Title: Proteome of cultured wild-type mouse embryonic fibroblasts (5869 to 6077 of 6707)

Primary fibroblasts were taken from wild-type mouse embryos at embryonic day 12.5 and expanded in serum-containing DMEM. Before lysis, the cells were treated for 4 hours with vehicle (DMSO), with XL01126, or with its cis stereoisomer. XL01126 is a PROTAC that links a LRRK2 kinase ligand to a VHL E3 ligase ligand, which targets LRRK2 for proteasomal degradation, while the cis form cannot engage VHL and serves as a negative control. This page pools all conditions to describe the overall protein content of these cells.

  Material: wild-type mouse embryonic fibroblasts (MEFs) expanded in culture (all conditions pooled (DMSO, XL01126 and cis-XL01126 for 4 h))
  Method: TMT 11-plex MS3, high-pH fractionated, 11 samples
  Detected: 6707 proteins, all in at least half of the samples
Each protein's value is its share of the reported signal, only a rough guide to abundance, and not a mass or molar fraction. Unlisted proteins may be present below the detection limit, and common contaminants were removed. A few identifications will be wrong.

{"Rank": 5869, "Gene name": "Dpagt1", "Abundance (ppm)": 4.5}
{"Rank": 5870, "Gene name": "Irs2", "Abundance (ppm)": 4.5}
{"Rank": 5871, "Gene name": "Cdkn2b", "Abundance (ppm)": 4.4}
{"Rank": 5872, "Gene name": "Inhba", "Abundance (ppm)": 4.4}
{"Rank": 5873, "Gene name": "Med28", "Abundance (ppm)": 4.4}
{"Rank": 5874, "Gene name": "Tprkb", "Abundance (ppm)": 4.4}
{"Rank": 5875, "Gene name": "Kmt2b", "Abundance (ppm)": 4.4}
{"Rank": 5876, "Gene name": "Cnnm2", "Abundance (ppm)": 4.4}
{"Rank": 5877, "Gene name": "Cobl", "Abundance (ppm)": 4.4}
{"Rank": 5878, "Gene name": "Ptov1", "Abundance (ppm)": 4.4}
{"Rank": 5879, "Gene name": "Tamm41", "Abundance (ppm)": 4.4}
{"Rank": 5880, "Gene name": "Tanc2", "Abundance (ppm)": 4.4}
{"Rank": 5881, "Gene name": "Tap2", "Abundance (ppm)": 4.4}
{"Rank": 5882, "Gene name": "Stxbp5", "Abundance (ppm)": 4.4}
{"Rank": 5883, "Gene name": "Ifi35", "Abundance (ppm)": 4.4}
{"Rank": 5884, "Gene name": "Mars2", "Abundance (ppm)": 4.4}
{"Rank": 5885, "Gene name": "Mettl5", "Abundance (ppm)": 4.4}
{"Rank": 5886, "Gene name": "Fez1", "Abundance (ppm)": 4.3}
{"Rank": 5887, "Gene name": "Gpam", "Abundance (ppm)": 4.3}
{"Rank": 5888, "Gene name": "Gtf3c5", "Abundance (ppm)": 4.3}
{"Rank": 5889, "Gene name": "Rab29", "Abundance (ppm)": 4.3}
{"Rank": 5890, "Gene name": "Dennd2a", "Abundance (ppm)": 4.3}
{"Rank": 5891, "Gene name": "Nsmce3", "Abundance (ppm)": 4.3}
{"Rank": 5892, "Gene name": "Tm7sf3", "Abundance (ppm)": 4.3}
{"Rank": 5893, "Gene name": "Pigb", "Abundance (ppm)": 4.3}
{"Rank": 5894, "Gene name": "Znf703", "Abundance (ppm)": 4.3}
{"Rank": 5895, "Gene name": "Sesn3", "Abundance (ppm)": 4.3}
{"Rank": 5896, "Gene name": "Tasor2", "Abundance (ppm)": 4.3}
{"Rank": 5897, "Gene name": "Tnfaip2", "Abundance (ppm)": 4.3}
{"Rank": 5898, "Gene name": "Phlpp1", "Abundance (ppm)": 4.3}
{"Rank": 5899, "Gene name": "Rdh10", "Abundance (ppm)": 4.3}
{"Rank": 5900, "Gene name": "Q8K039", "Abundance (ppm)": 4.3}
{"Rank": 5901, "Gene name": "Mef2d", "Abundance (ppm)": 4.3}
{"Rank": 5902, "Gene name": "Cnst", "Abundance (ppm)": 4.3}
{"Rank": 5903, "Gene name": "Nek3", "Abundance (ppm)": 4.3}
{"Rank": 5904, "Gene name": "Cmc1", "Abundance (ppm)": 4.3}
{"Rank": 5905, "Gene name": "Pmf1", "Abundance (ppm)": 4.3}
{"Rank": 5906, "Gene name": "Ric8b", "Abundance (ppm)": 4.3}
{"Rank": 5907, "Gene name": "Unkl", "Abundance (ppm)": 4.2}
{"Rank": 5908, "Gene name": "Eps8", "Abundance (ppm)": 4.2}
{"Rank": 5909, "Gene name": "Mbd2", "Abundance (ppm)": 4.2}
{"Rank": 5910, "Gene name": "Wasf1", "Abundance (ppm)": 4.2}
{"Rank": 5911, "Gene name": "Fkrp", "Abundance (ppm)": 4.2}
{"Rank": 5912, "Gene name": "Ranbp6", "Abundance (ppm)": 4.2}
{"Rank": 5913, "Gene name": "Mrfap1", "Abundance (ppm)": 4.2}
{"Rank": 5914, "Gene name": "Orai1", "Abundance (ppm)": 4.2}
{"Rank": 5915, "Gene name": "Tapbp", "Abundance (ppm)": 4.2}
{"Rank": 5916, "Gene name": "Derl2", "Abundance (ppm)": 4.2}
{"Rank": 5917, "Gene name": "Glipr1", "Abundance (ppm)": 4.2}
{"Rank": 5918, "Gene name": "Sdhaf4", "Abundance (ppm)": 4.2}
{"Rank": 5919, "Gene name": "Rnf149", "Abundance (ppm)": 4.2}
{"Rank": 5920, "Gene name": "Gfod1", "Abundance (ppm)": 4.2}
{"Rank": 5921, "Gene name": "Mtatp8", "Abundance (ppm)": 4.2}
{"Rank": 5922, "Gene name": "Rmi2", "Abundance (ppm)": 4.2}
{"Rank": 5923, "Gene name": "Pole4", "Abundance (ppm)": 4.2}
{"Rank": 5924, "Gene name": "Smpdl3b", "Abundance (ppm)": 4.2}
{"Rank": 5925, "Gene name": "Slc66a2", "Abundance (ppm)": 4.2}
{"Rank": 5926, "Gene name": "Mier1", "Abundance (ppm)": 4.2}
{"Rank": 5927, "Gene name": "Smarca1", "Abundance (ppm)": 4.2}
{"Rank": 5928, "Gene name": "Mtcl1", "Abundance (ppm)": 4.2}
{"Rank": 5929, "Gene name": "Spag5", "Abundance (ppm)": 4.1}
{"Rank": 5930, "Gene name": "Tada1", "Abundance (ppm)": 4.1}
{"Rank": 5931, "Gene name": "Kif21a", "Abundance (ppm)": 4.1}
{"Rank": 5932, "Gene name": "Rbl1", "Abundance (ppm)": 4.1}
{"Rank": 5933, "Gene name": "Zfp91", "Abundance (ppm)": 4.1}
{"Rank": 5934, "Gene name": "Stau2", "Abundance (ppm)": 4.1}
{"Rank": 5935, "Gene name": "Smim8", "Abundance (ppm)": 4.1}
{"Rank": 5936, "Gene name": "Ncor1", "Abundance (ppm)": 4.1}
{"Rank": 5937, "Gene name": "Macrod1", "Abundance (ppm)": 4.1}
{"Rank": 5938, "Gene name": "Ifi30", "Abundance (ppm)": 4.1}
{"Rank": 5939, "Gene name": "Ercc5", "Abundance (ppm)": 4.1}
{"Rank": 5940, "Gene name": "Fam234b", "Abundance (ppm)": 4.1}
{"Rank": 5941, "Gene name": "Lin9", "Abundance (ppm)": 4.1}
{"Rank": 5942, "Gene name": "Rbmx2", "Abundance (ppm)": 4.1}
{"Rank": 5943, "Gene name": "Aurka", "Abundance (ppm)": 4.1}
{"Rank": 5944, "Gene name": "Nkap/Nkapl", "Abundance (ppm)": 4.1}
{"Rank": 5945, "Gene name": "Ghr", "Abundance (ppm)": 4.1}
{"Rank": 5946, "Gene name": "Abcd4", "Abundance (ppm)": 4.1}
{"Rank": 5947, "Gene name": "Arl6ip4", "Abundance (ppm)": 4.1}
{"Rank": 5948, "Gene name": "Lig4", "Abundance (ppm)": 4.1}
{"Rank": 5949, "Gene name": "Pwwp3b", "Abundance (ppm)": 4.1}
{"Rank": 5950, "Gene name": "Rnaseh1", "Abundance (ppm)": 4.1}
{"Rank": 5951, "Gene name": "Psd3", "Abundance (ppm)": 4.1}
{"Rank": 5952, "Gene name": "Ccnd3", "Abundance (ppm)": 4}
{"Rank": 5953, "Gene name": "Dpcd", "Abundance (ppm)": 4}
{"Rank": 5954, "Gene name": "Ten1", "Abundance (ppm)": 4}
{"Rank": 5955, "Gene name": "Snx19", "Abundance (ppm)": 4}
{"Rank": 5956, "Gene name": "Polr3d", "Abundance (ppm)": 4}
{"Rank": 5957, "Gene name": "Ttc7b", "Abundance (ppm)": 4}
{"Rank": 5958, "Gene name": "Gpr176", "Abundance (ppm)": 4}
{"Rank": 5959, "Gene name": "Q9CQ90", "Abundance (ppm)": 4}
{"Rank": 5960, "Gene name": "Ctdspl", "Abundance (ppm)": 4}
{"Rank": 5961, "Gene name": "Tmem126b", "Abundance (ppm)": 4}
{"Rank": 5962, "Gene name": "Gins3", "Abundance (ppm)": 4}
{"Rank": 5963, "Gene name": "Cnot6", "Abundance (ppm)": 4}
{"Rank": 5964, "Gene name": "Fam120b", "Abundance (ppm)": 4}
{"Rank": 5965, "Gene name": "Hspa1l", "Abundance (ppm)": 4}
{"Rank": 5966, "Gene name": "Gtf2a1", "Abundance (ppm)": 4}
{"Rank": 5967, "Gene name": "Bbs7", "Abundance (ppm)": 4}
{"Rank": 5968, "Gene name": "Znf668", "Abundance (ppm)": 4}
{"Rank": 5969, "Gene name": "Pdxp", "Abundance (ppm)": 4}
{"Rank": 5970, "Gene name": "Q8R092", "Abundance (ppm)": 4}
{"Rank": 5971, "Gene name": "Mbtps1", "Abundance (ppm)": 4}
{"Rank": 5972, "Gene name": "Traf3ip1", "Abundance (ppm)": 4}
{"Rank": 5973, "Gene name": "Ncoa2", "Abundance (ppm)": 4}
{"Rank": 5974, "Gene name": "Gtpbp8", "Abundance (ppm)": 4}
{"Rank": 5975, "Gene name": "Rpgrip1l", "Abundance (ppm)": 4}
{"Rank": 5976, "Gene name": "Men1", "Abundance (ppm)": 4}
{"Rank": 5977, "Gene name": "Tfdp1", "Abundance (ppm)": 4}
{"Rank": 5978, "Gene name": "Mmaa", "Abundance (ppm)": 3.9}
{"Rank": 5979, "Gene name": "Znf618", "Abundance (ppm)": 3.9}
{"Rank": 5980, "Gene name": "Fbxo28", "Abundance (ppm)": 3.9}
{"Rank": 5981, "Gene name": "Adamtsl4", "Abundance (ppm)": 3.9}
{"Rank": 5982, "Gene name": "Zmat3", "Abundance (ppm)": 3.9}
{"Rank": 5983, "Gene name": "B3galnt1", "Abundance (ppm)": 3.9}
{"Rank": 5984, "Gene name": "Nlgn4l/Nlgn1", "Abundance (ppm)": 3.9}
{"Rank": 5985, "Gene name": "Chaf1a", "Abundance (ppm)": 3.9}
{"Rank": 5986, "Gene name": "Mgst3", "Abundance (ppm)": 3.9}
{"Rank": 5987, "Gene name": "Gli3", "Abundance (ppm)": 3.9}
{"Rank": 5988, "Gene name": "Itpkc", "Abundance (ppm)": 3.9}
{"Rank": 5989, "Gene name": "B4galt7", "Abundance (ppm)": 3.9}
{"Rank": 5990, "Gene name": "Atraid", "Abundance (ppm)": 3.9}
{"Rank": 5991, "Gene name": "Ube3b", "Abundance (ppm)": 3.9}
{"Rank": 5992, "Gene name": "Uhrf2", "Abundance (ppm)": 3.9}
{"Rank": 5993, "Gene name": "Slc25a25", "Abundance (ppm)": 3.9}
{"Rank": 5994, "Gene name": "Dync1i1", "Abundance (ppm)": 3.9}
{"Rank": 5995, "Gene name": "Pltp", "Abundance (ppm)": 3.9}
{"Rank": 5996, "Gene name": "Dgkd", "Abundance (ppm)": 3.9}
{"Rank": 5997, "Gene name": "Znf318", "Abundance (ppm)": 3.9}
{"Rank": 5998, "Gene name": "Ttc5", "Abundance (ppm)": 3.9}
{"Rank": 5999, "Gene name": "Tnrc6c", "Abundance (ppm)": 3.9}
{"Rank": 6000, "Gene name": "Ccpg1", "Abundance (ppm)": 3.9}
{"Rank": 6001, "Gene name": "Ppif", "Abundance (ppm)": 3.9}
{"Rank": 6002, "Gene name": "Cep97", "Abundance (ppm)": 3.9}
{"Rank": 6003, "Gene name": "Dynlt3", "Abundance (ppm)": 3.9}
{"Rank": 6004, "Gene name": "Tsen2", "Abundance (ppm)": 3.9}
{"Rank": 6005, "Gene name": "Apbb1", "Abundance (ppm)": 3.8}
{"Rank": 6006, "Gene name": "Nhsl1", "Abundance (ppm)": 3.8}
{"Rank": 6007, "Gene name": "Banp", "Abundance (ppm)": 3.8}
{"Rank": 6008, "Gene name": "Myo3b", "Abundance (ppm)": 3.8}
{"Rank": 6009, "Gene name": "Tmem254", "Abundance (ppm)": 3.8}
{"Rank": 6010, "Gene name": "Zcchc17", "Abundance (ppm)": 3.8}
{"Rank": 6011, "Gene name": "Oscp1", "Abundance (ppm)": 3.8}
{"Rank": 6012, "Gene name": "Arhgap39", "Abundance (ppm)": 3.8}
{"Rank": 6013, "Gene name": "Chek1", "Abundance (ppm)": 3.8}
{"Rank": 6014, "Gene name": "Kdm4a", "Abundance (ppm)": 3.8}
{"Rank": 6015, "Gene name": "Alg14", "Abundance (ppm)": 3.8}
{"Rank": 6016, "Gene name": "Mapk8ip3", "Abundance (ppm)": 3.8}
{"Rank": 6017, "Gene name": "Dnajb5", "Abundance (ppm)": 3.7}
{"Rank": 6018, "Gene name": "Nutm1", "Abundance (ppm)": 3.7}
{"Rank": 6019, "Gene name": "Sgsm3", "Abundance (ppm)": 3.7}
{"Rank": 6020, "Gene name": "Sowahc", "Abundance (ppm)": 3.7}
{"Rank": 6021, "Gene name": "Traf7", "Abundance (ppm)": 3.7}
{"Rank": 6022, "Gene name": "Lpcat4", "Abundance (ppm)": 3.7}
{"Rank": 6023, "Gene name": "Tgfb1", "Abundance (ppm)": 3.7}
{"Rank": 6024, "Gene name": "Rnf141", "Abundance (ppm)": 3.7}
{"Rank": 6025, "Gene name": "Pign", "Abundance (ppm)": 3.7}
{"Rank": 6026, "Gene name": "Cdc42ep1", "Abundance (ppm)": 3.7}
{"Rank": 6027, "Gene name": "Cdc20", "Abundance (ppm)": 3.7}
{"Rank": 6028, "Gene name": "Pid1", "Abundance (ppm)": 3.7}
{"Rank": 6029, "Gene name": "Zfpl1", "Abundance (ppm)": 3.7}
{"Rank": 6030, "Gene name": "Crabp2", "Abundance (ppm)": 3.7}
{"Rank": 6031, "Gene name": "Sema3e", "Abundance (ppm)": 3.7}
{"Rank": 6032, "Gene name": "Zbtb20", "Abundance (ppm)": 3.7}
{"Rank": 6033, "Gene name": "Dis3l", "Abundance (ppm)": 3.7}
{"Rank": 6034, "Gene name": "Mknk1", "Abundance (ppm)": 3.7}
{"Rank": 6035, "Gene name": "Zfand3", "Abundance (ppm)": 3.6}
{"Rank": 6036, "Gene name": "Cracd", "Abundance (ppm)": 3.6}
{"Rank": 6037, "Gene name": "Adss1", "Abundance (ppm)": 3.6}
{"Rank": 6038, "Gene name": "Cyhr1", "Abundance (ppm)": 3.6}
{"Rank": 6039, "Gene name": "Nsmce1", "Abundance (ppm)": 3.6}
{"Rank": 6040, "Gene name": "Pop5", "Abundance (ppm)": 3.6}
{"Rank": 6041, "Gene name": "Polr1g", "Abundance (ppm)": 3.6}
{"Rank": 6042, "Gene name": "Pbx1", "Abundance (ppm)": 3.6}
{"Rank": 6043, "Gene name": "Magi3", "Abundance (ppm)": 3.6}
{"Rank": 6044, "Gene name": "Wwox", "Abundance (ppm)": 3.6}
{"Rank": 6045, "Gene name": "Txlng", "Abundance (ppm)": 3.6}
{"Rank": 6046, "Gene name": "Appbp2", "Abundance (ppm)": 3.6}
{"Rank": 6047, "Gene name": "Man2a2", "Abundance (ppm)": 3.6}
{"Rank": 6048, "Gene name": "Rogdi", "Abundance (ppm)": 3.6}
{"Rank": 6049, "Gene name": "Ankrd49", "Abundance (ppm)": 3.6}
{"Rank": 6050, "Gene name": "Nmnat3", "Abundance (ppm)": 3.6}
{"Rank": 6051, "Gene name": "Tubb1", "Abundance (ppm)": 3.6}
{"Rank": 6052, "Gene name": "Noc4l", "Abundance (ppm)": 3.6}
{"Rank": 6053, "Gene name": "Msantd4", "Abundance (ppm)": 3.6}
{"Rank": 6054, "Gene name": "Thtpa", "Abundance (ppm)": 3.6}
{"Rank": 6055, "Gene name": "Katna1", "Abundance (ppm)": 3.6}
{"Rank": 6056, "Gene name": "Trim11", "Abundance (ppm)": 3.6}
{"Rank": 6057, "Gene name": "Nfatc2ip", "Abundance (ppm)": 3.6}
{"Rank": 6058, "Gene name": "Fam185a", "Abundance (ppm)": 3.6}
{"Rank": 6059, "Gene name": "Nfyb", "Abundance (ppm)": 3.6}
{"Rank": 6060, "Gene name": "B4galt5", "Abundance (ppm)": 3.6}
{"Rank": 6061, "Gene name": "Tmem106c", "Abundance (ppm)": 3.6}
{"Rank": 6062, "Gene name": "Cetn3", "Abundance (ppm)": 3.6}
{"Rank": 6063, "Gene name": "Pde3a", "Abundance (ppm)": 3.6}
{"Rank": 6064, "Gene name": "Mtss2", "Abundance (ppm)": 3.6}
{"Rank": 6065, "Gene name": "Hdac7", "Abundance (ppm)": 3.6}
{"Rank": 6066, "Gene name": "Vsnl1", "Abundance (ppm)": 3.5}
{"Rank": 6067, "Gene name": "Snrnp27", "Abundance (ppm)": 3.5}
{"Rank": 6068, "Gene name": "Ogfod3", "Abundance (ppm)": 3.5}
{"Rank": 6069, "Gene name": "Ttc33", "Abundance (ppm)": 3.5}
{"Rank": 6070, "Gene name": "Slc39a11", "Abundance (ppm)": 3.5}
{"Rank": 6071, "Gene name": "Fbxo9", "Abundance (ppm)": 3.5}
{"Rank": 6072, "Gene name": "Rftn2", "Abundance (ppm)": 3.5}
{"Rank": 6073, "Gene name": "Gtpbp10", "Abundance (ppm)": 3.5}
{"Rank": 6074, "Gene name": "Efemp1", "Abundance (ppm)": 3.5}
{"Rank": 6075, "Gene name": "B4gat1", "Abundance (ppm)": 3.5}
{"Rank": 6076, "Gene name": "Dkk3", "Abundance (ppm)": 3.5}
{"Rank": 6077, "Gene name": "Ap4s1", "Abundance (ppm)": 3.5}